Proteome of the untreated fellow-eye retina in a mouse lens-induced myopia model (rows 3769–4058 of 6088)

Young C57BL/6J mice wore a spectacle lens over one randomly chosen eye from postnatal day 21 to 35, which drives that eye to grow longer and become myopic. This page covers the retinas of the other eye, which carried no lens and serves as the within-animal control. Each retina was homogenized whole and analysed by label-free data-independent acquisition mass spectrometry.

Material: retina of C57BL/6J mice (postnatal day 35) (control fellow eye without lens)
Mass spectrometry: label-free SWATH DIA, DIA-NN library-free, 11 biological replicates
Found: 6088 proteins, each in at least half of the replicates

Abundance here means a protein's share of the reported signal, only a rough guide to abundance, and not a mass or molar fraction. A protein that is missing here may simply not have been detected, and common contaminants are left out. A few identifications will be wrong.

Gene	Protein	Amount (ppm)	Detected in
Cacnb4	Voltage-dependent L-type calcium channel subunit beta-4	19	11/11
Polr1f	DNA-directed RNA polymerase I subunit RPA43	19	11/11
Sv2c	Synaptic vesicle glycoprotein 2C	19	11/11
Tanc1	Protein TANC1	19	11/11
Rprd2	Regulation of nuclear pre-mRNA domain-containing protein 2	19	11/11
Cog1	Conserved oligomeric Golgi complex subunit 1	19	11/11
Lims1	LIM and senescent cell antigen-like-containing domain protein 1	19	11/11
Cand2	Cullin-associated NEDD8-dissociated protein 2	19	11/11
Ric8a	Chaperone Ric-8A	19	11/11
Naa30	N-alpha-acetyltransferase 30	19	11/11
Smarcal1	SWI/SNF-related matrix-associated actin-dependent regulator of chromatin subfamily A-like protein 1	19	11/11
Mcam	Cell surface glycoprotein MUC18	19	11/11
Mdga2	MAM domain-containing glycosylphosphatidylinositol anchor protein 2	19	11/11
Pik3r4	Phosphoinositide 3-kinase regulatory subunit 4	19	11/11
Atpaf1	ATP synthase mitochondrial F1 complex assembly factor 1	19	11/11
Yeats4	YEATS domain-containing protein 4	19	11/11
Cnot10	CCR4-NOT transcription complex subunit 10	19	11/11
Pbx1	Pre-B-cell leukemia transcription factor 1	19	11/11
Col2a1	Collagen alpha-1(II) chain	19	11/11
Reps1	RalBP1-associated Eps domain-containing protein 1	19	11/11
Ctsz	Cathepsin Z	19	11/11
Rhpn2	Rhophilin-2	19	11/11
Esyt1	Extended synaptotagmin-1	19	11/11
Vamp7	Vesicle-associated membrane protein 7	19	11/11
Mrpl58	Large ribosomal subunit protein mL62	19	11/11
Nup43	Nucleoporin Nup43	19	11/11
Bag1	BAG family molecular chaperone regulator 1	19	11/11
Ptdss1	Phosphatidylserine synthase 1	19	11/11
Smpd3	Sphingomyelin phosphodiesterase 3	19	11/11
Crb1	Protein crumbs homolog 1	19	11/11
Nvl	Nuclear valosin-containing protein-like	19	11/11
Fgg	Fibrinogen gamma chain	19	11/11
Parl	Presenilin-associated rhomboid-like protein, mitochondrial	19	11/11
Ralgapb	Ral GTPase-activating protein subunit beta	19	11/11
Dennd4b	DENN domain-containing protein 4B	19	11/11
Usp15	Ubiquitin carboxyl-terminal hydrolase 15	19	11/11
Nmnat1	Nicotinamide/nicotinic acid mononucleotide adenylyltransferase 1	19	11/11
Gfra1	GDNF family receptor alpha-1	19	11/11
Tnrc6b	Trinucleotide repeat-containing gene 6B protein	19	11/11
Hdhd5	Haloacid dehalogenase-like hydrolase domain-containing 5	19	11/11
Osbpl11	Oxysterol-binding protein-related protein 11	19	11/11
Cbln2	Cerebellin-2	19	11/11
Pias3	E3 SUMO-protein ligase PIAS3	19	11/11
Afg3l1	Mitochondrial inner membrane m-AAA protease component AFG3L1	19	11/11
Znf219	Zinc finger protein 219	19	11/11
Papola	Poly(A) polymerase alpha	19	11/11
Vps50	Syndetin	19	11/11
Ptpn1	Tyrosine-protein phosphatase non-receptor type 1	19	11/11
Mapk14	Mitogen-activated protein kinase 14	19	11/11
Itfg2	KICSTOR complex protein ITFG2	19	11/11
Gabbr1	Gamma-aminobutyric acid type B receptor subunit 1	19	11/11
Tagln	Transgelin	19	11/11
Slc24a2	Sodium/potassium/calcium exchanger 2	19	11/11
Caap1	Caspase activity and apoptosis inhibitor 1	19	11/11
Eml4	Echinoderm microtubule-associated protein-like 4	19	11/11
Cog6	Conserved oligomeric Golgi complex subunit 6	19	11/11
Elmo2	Engulfment and cell motility protein 2	19	11/11
Hdac3	Histone deacetylase 3	18	11/11
Esrrg	Estrogen-related receptor gamma	18	11/11
Magi3	Membrane-associated guanylate kinase, WW and PDZ domain-containing protein 3	18	11/11
Cxxc4	CXXC-type zinc finger protein 4	18	11/11
Pnpt1	Polyribonucleotide nucleotidyltransferase 1, mitochondrial	18	11/11
Vcpip1	Deubiquitinating protein VCPIP1	18	11/11
Aaas	Aladin	18	11/11
Clic4	Chloride intracellular channel protein 4	18	11/11
Grm7	Metabotropic glutamate receptor 7	18	11/11
Lysmd1	LysM and putative peptidoglycan-binding domain-containing protein 1	18	11/11
Tstd3	Thiosulfate sulfurtransferase/rhodanese-like domain-containing protein 3	18	11/11
Pitrm1	Presequence protease, mitochondrial	18	11/11
Pik3c3	Phosphatidylinositol 3-kinase catalytic subunit type 3	18	11/11
Efnb1	Ephrin-B1	18	11/11
Q80WR5	UPF0688 protein C1orf174 homolog	18	11/11
Ppil2	RING-type E3 ubiquitin-protein ligase PPIL2	18	11/11
Pisd	Phosphatidylserine decarboxylase proenzyme, mitochondrial	18	11/11
Pigb	GPI alpha-1,2-mannosyltransferase 3	18	11/11
Tbl1xr1	F-box-like/WD repeat-containing protein TBL1XR1	18	11/11
Dag1	Dystroglycan 1	18	11/11
Elfn1	Protein ELFN1	18	11/11
Snta1	Alpha-1-syntrophin	18	11/11
Slc30a1	Proton-coupled zinc antiporter SLC30A1	18	11/11
Gys1	Glycogen [starch] synthase, muscle	18	11/11
Wdr26	WD repeat-containing protein 26	18	11/11
Arhgap35	Rho GTPase-activating protein 35	18	11/11
Xpot	Exportin-T	18	11/11
Gria3	Glutamate receptor 3	18	11/11
Ankrd40	Ankyrin repeat domain-containing protein 40	18	11/11
Prkd1	Serine/threonine-protein kinase D1	18	11/11
Slc25a40	Mitochondrial glutathione transporter SLC25A40	18	11/11
Diaph1	Protein diaphanous homolog 1	18	11/11
Capn7	Calpain-7	18	11/11
Leprotl1	Leptin receptor overlapping transcript-like 1	18	11/11
Bud13	BUD13 homolog	18	11/11
Hdac5	Histone deacetylase 5	18	11/11
Plin3	Perilipin-3	18	11/11
Eps15	Epidermal growth factor receptor substrate 15	18	11/11
Ptp4a2	Protein tyrosine phosphatase type IVA 2	18	11/11
Eefsec	Selenocysteine-specific elongation factor	18	11/11
Pip4p1	Type 1 phosphatidylinositol 4,5-bisphosphate 4-phosphatase	18	11/11
Sorbs1	Sorbin and SH3 domain-containing protein 1	18	11/11
Ash2l	Set1/Ash2 histone methyltransferase complex subunit ASH2	18	11/11
Pelp1	Proline-, glutamic acid- and leucine-rich protein 1	18	11/11
Nagk	N-acetyl-D-glucosamine kinase	18	11/11
Meis2	Homeobox protein Meis2	18	11/11
Rfc2	Replication factor C subunit 2	18	11/11
Alpl	Alkaline phosphatase, tissue-nonspecific isozyme	18	11/11
Trim67	Tripartite motif-containing protein 67	18	11/11
Leo1	RNA polymerase-associated protein LEO1	18	11/11
Sipa1l3	Signal-induced proliferation-associated 1-like protein 3	18	11/11
Akap10	A-kinase anchor protein 10, mitochondrial	18	11/11
Babam2	BRISC and BRCA1-A complex member 2	18	11/11
Mrps17	Small ribosomal subunit protein uS17m	18	11/11
Stx5	Syntaxin-5	18	11/11
Rap1a	Ras-related protein Rap-1A	18	11/11
Timm17b	Mitochondrial import inner membrane translocase subunit Tim17-B	18	11/11
Lemd2	LEM domain-containing protein 2	18	11/11
Mtif2	Translation initiation factor IF-2, mitochondrial	18	11/11
Sh2b1	SH2B adapter protein 1	18	11/11
Mapk4	Mitogen-activated protein kinase 4	18	11/11
Hmbs	Porphobilinogen deaminase	18	11/11
Commd4	COMM domain-containing protein 4	18	11/11
Tbc1d4	TBC1 domain family member 4	18	11/11
Dip2a	Disco-interacting protein 2 homolog A	18	11/11
Hexa	Beta-hexosaminidase subunit alpha	18	11/11
Txndc9	Thioredoxin domain-containing protein 9	18	11/11
Stac2	SH3 and cysteine-rich domain-containing protein 2	18	11/11
Arhgef12	Rho guanine nucleotide exchange factor 12	18	11/11
Ube2j1	Ubiquitin-conjugating enzyme E2 J1	18	11/11
Mettl16	RNA N(6)-adenosine-methyltransferase METTL16	18	11/11
Gnl3l	Guanine nucleotide-binding protein-like 3-like protein	18	11/11
Mrps6	Small ribosomal subunit protein bS6m	18	11/11
Hmcn1	Hemicentin-1	18	11/11
Kcnj13	Inward rectifier potassium channel 13	18	11/11
Ptk2	Focal adhesion kinase 1	18	11/11
Vti1a	Vesicle transport through interaction with t-SNAREs homolog 1A	18	11/11
Grin1	Glutamate receptor ionotropic, NMDA 1	18	11/11
Zc3h18	Zinc finger CCCH domain-containing protein 18	18	11/11
Ccdc117	Coiled-coil domain-containing protein 117	18	11/11
Ppwd1	Peptidylprolyl isomerase domain and WD repeat-containing protein 1	18	11/11
Mlst8	Target of rapamycin complex subunit LST8	18	11/11
Xkr6	XK-related protein 6	18	11/11
Akt3	RAC-gamma serine/threonine-protein kinase	18	11/11
Rcan3	Calcipressin-3	18	11/11
Prox1	Prospero homeobox protein 1	18	11/11
Cox15	Heme A synthase COX15	18	11/11
Cuedc2	CUE domain-containing protein 2	18	11/11
Ndc1	Nucleoporin NDC1	18	11/11
Armh3	Armadillo-like helical domain-containing protein 3	18	11/11
Pde8b	High affinity cAMP-specific and IBMX-insensitive 3',5'-cyclic phosphodiesterase 8B	18	11/11
Eml5	Echinoderm microtubule-associated protein-like 5	18	11/11
Efr3b	Protein EFR3 homolog B	18	11/11
Pum1	Pumilio homolog 1	18	11/11
Ercc4	DNA repair endonuclease XPF	18	11/11
Ppp6r2	Serine/threonine-protein phosphatase 6 regulatory subunit 2	18	11/11
Golga4	Golgin subfamily A member 4	18	11/11
Arhgef2	Rho guanine nucleotide exchange factor 2	18	11/11
Ark2n	Protein ARK2N	18	11/11
Wdr4	tRNA (guanine-N(7)-)-methyltransferase non-catalytic subunit WDR4	18	11/11
Tst	Thiosulfate sulfurtransferase	18	11/11
Mpp3	MAGUK p55 subfamily member 3	18	11/11
Eed	Polycomb protein EED	18	11/11
Yipf4	Protein YIPF4	18	11/11
Cope	Coatomer subunit epsilon	18	11/11
Scyl2	SCY1-like protein 2	18	11/11
Vps8	Vacuolar protein sorting-associated protein 8 homolog	17	11/11
Rbpms2	RNA-binding protein with multiple splicing 2	17	11/11
Pfdn6	Prefoldin subunit 6	17	11/11
Nudcd3	NudC domain-containing protein 3	17	11/11
App	Amyloid-beta precursor protein	17	11/11
Kyat3	Kynurenine--oxoglutarate transaminase 3	17	11/11
Exoc4	Exocyst complex component 4	17	11/11
Epb41l5	Band 4.1-like protein 5	17	11/11
Zdhhc5	Palmitoyltransferase ZDHHC5	17	11/11
Pmvk	Phosphomevalonate kinase	17	11/11
Fermt2	Fermitin family homolog 2	17	11/11
Snip1	Smad nuclear-interacting protein 1	17	11/11
Ntng2	Netrin-G2	17	11/11
Fkbp15	FK506-binding protein 15	17	11/11
Srpra	Signal recognition particle receptor subunit alpha	17	11/11
Plxna2	Plexin-A2	17	11/11
Heph	Hephaestin	17	11/11
Mtmr9	Myotubularin-related protein 9	17	11/11
Ube2f	NEDD8-conjugating enzyme UBE2F	17	11/11
Ptcd3	Small ribosomal subunit protein mS39	17	11/11
Bop1	Ribosome biogenesis protein BOP1	17	11/11
Esyt2	Extended synaptotagmin-2	17	11/11
Ctdp1	RNA polymerase II subunit A C-terminal domain phosphatase	17	11/11
Rbm12b2	RNA-binding protein 12B-B	17	11/11
Ngly1	Peptide-N(4)-(N-acetyl-beta-glucosaminyl)asparagine amidase	17	11/11
Krt8	Keratin, type II cytoskeletal 8	17	11/11
Adgrl2	Adhesion G protein-coupled receptor L2	17	11/11
Sugp1	SURP and G-patch domain-containing protein 1	17	11/11
Dmwd	Dystrophia myotonica WD repeat-containing protein	17	11/11
F8a1	40-kDa huntingtin-associated protein	17	11/11
Plekho2	Pleckstrin homology domain-containing family O member 2	17	11/11
Fgf2	Fibroblast growth factor 2	17	11/11
Cdc42bpa	Serine/threonine-protein kinase MRCK alpha	17	11/11
Cdc27	Cell division cycle protein 27 homolog	17	11/11
Lrsam1	E3 ubiquitin-protein ligase LRSAM1	17	11/11
Mipep	Mitochondrial intermediate peptidase	17	11/11
Tkfc	Triokinase/FMN cyclase	17	11/11
Rps6ka4	Ribosomal protein S6 kinase alpha-4	17	11/11
Gnl2	Nucleolar GTP-binding protein 2	17	11/11
Polg2	DNA polymerase subunit gamma-2	17	11/11
Sfn	14-3-3 protein sigma	17	10/11
Ubr1	E3 ubiquitin-protein ligase UBR1	17	11/11
Begain	Brain-enriched guanylate kinase-associated protein	17	11/11
Rwdd4	RWD domain-containing protein 4	17	11/11
Gsdme	Gasdermin-E	17	11/11
Dpp8	Dipeptidyl peptidase 8	17	11/11
Btbd8	BTB/POZ domain-containing protein 8	17	11/11
Q3TQI7	Splicing factor C9orf78 homolog	17	11/11
Zfp91	E3 ubiquitin-protein ligase ZFP91	17	11/11
Hint3	Adenosine 5'-monophosphoramidase HINT3	17	11/11
Gne	Bifunctional UDP-N-acetylglucosamine 2-epimerase/N-acetylmannosamine kinase	17	11/11
Mief1	Mitochondrial dynamics protein MID51	17	11/11
Cpne7	Copine-7	17	8/11
Clcn7	H(+)/Cl(-) exchange transporter 7	17	11/11
Tomm22	Mitochondrial import receptor subunit TOM22 homolog	17	11/11
Plppr4	Phospholipid phosphatase-related protein type 4	17	11/11
Lgmn	Legumain	17	11/11
Nqo1	NAD(P)H dehydrogenase [quinone] 1	17	11/11
Ubl3	Ubiquitin-like protein 3	17	11/11
Foxj2	Forkhead box protein J2	17	11/11
Tapt1	Transmembrane anterior posterior transformation protein 1	17	11/11
Mrps2	Small ribosomal subunit protein uS2m	17	11/11
Fam91a1	Protein FAM91A1	17	11/11
Rfc4	Replication factor C subunit 4	17	11/11
Vit	Vitrin	17	11/11
Mrpl43	Large ribosomal subunit protein mL43	17	11/11
Sde2	Splicing regulator SDE2	17	11/11
Mgrn1	E3 ubiquitin-protein ligase MGRN1	17	11/11
Rexo4	RNA exonuclease 4	17	11/11
Dnajc10	DnaJ homolog subfamily C member 10	17	11/11
Tspan7	Tetraspanin-7	17	11/11
Pcm1	Pericentriolar material 1 protein	17	11/11
Ebna1bp2	Probable rRNA-processing protein EBP2	17	11/11
Kdm2a	Lysine-specific demethylase 2A	17	11/11
Becn1	Beclin-1	17	11/11
Bet1	BET1 homolog	17	11/11
Pdcl3	Phosducin-like protein 3	17	11/11
Glrb	Glycine receptor subunit beta	17	11/11
Slc7a14	Solute carrier family 7 member 14	17	11/11
Ulk3	Serine/threonine-protein kinase ULK3	17	11/11
Dtx3	Probable E3 ubiquitin-protein ligase DTX3	17	11/11
Atp11b	Phospholipid-transporting ATPase IF	17	11/11
Pla2g6	85/88 kDa calcium-independent phospholipase A2	17	11/11
Mrpl21	Large ribosomal subunit protein bL21m	17	11/11
Dab1	Disabled homolog 1	17	11/11
Atxn1	Ataxin-1	17	11/11
Wdr45b	WD repeat domain phosphoinositide-interacting protein 3	17	11/11
Hpx	Hemopexin	17	11/11
Taok1	Serine/threonine-protein kinase TAO1	17	11/11
Fgf12	Fibroblast growth factor 12	17	11/11
Gspt2	Eukaryotic peptide chain release factor GTP-binding subunit ERF3B	17	11/11
Fga	Fibrinogen alpha chain	17	11/11
Flii	Protein flightless-1 homolog	17	11/11
Sdf2l1	Stromal cell-derived factor 2-like protein 1	17	11/11
Vldlr	Very low-density lipoprotein receptor	17	11/11
Skic3	Superkiller complex protein 3	17	11/11
Necab2	N-terminal EF-hand calcium-binding protein 2	17	11/11
Card19	Caspase recruitment domain-containing protein 19	17	11/11
Vps35l	VPS35 endosomal protein-sorting factor-like	17	11/11
Cdk14	Cyclin-dependent kinase 14	17	11/11
Mrps5	Small ribosomal subunit protein uS5m	17	11/11
Alg14	UDP-N-acetylglucosamine transferase subunit ALG14	17	11/11
Aup1	Lipid droplet-regulating VLDL assembly factor AUP1	17	11/11
Mtmr3	Phosphatidylinositol-3,5-bisphosphate 3-phosphatase MTMR3	17	11/11
Prkci	Protein kinase C iota type	17	11/11
Myadm	Myeloid-associated differentiation marker	17	11/11
Ccny	Cyclin-Y	17	11/11
Ddx47	Probable ATP-dependent RNA helicase DDX47	17	11/11
Fbxo41	F-box only protein 41	17	11/11
Stat3	Signal transducer and activator of transcription 3	17	11/11
Pdpk1	3-phosphoinositide-dependent protein kinase 1	17	11/11
Carnmt1	Carnosine N-methyltransferase	17	11/11
Tpm4	Tropomyosin alpha-4 chain	17	11/11
Tgfbrap1	Transforming growth factor-beta receptor-associated protein 1	17	11/11
Tmem222	Transmembrane protein 222	16	11/11
Nfatc2ip	NFATC2-interacting protein	16	11/11
Cpt1c	Palmitoyl thioesterase CPT1C	16	11/11
Nrl	Neural retina-specific leucine zipper protein	16	11/11
Nid2	Nidogen-2	16	11/11
Xpc	DNA repair protein complementing XP-C cells homolog	16	11/11
Pold3	DNA polymerase delta subunit 3	16	11/11
Phf20l1	PHD finger protein 20-like protein 1	16	11/11
Stx4	Syntaxin-4	16	11/11
Golga5	Golgin subfamily A member 5	16	11/11
Ccdc127	Coiled-coil domain-containing protein 127	16	11/11
Camsap1	Calmodulin-regulated spectrin-associated protein 1	16	11/11
Naa20	N-alpha-acetyltransferase 20	16	11/11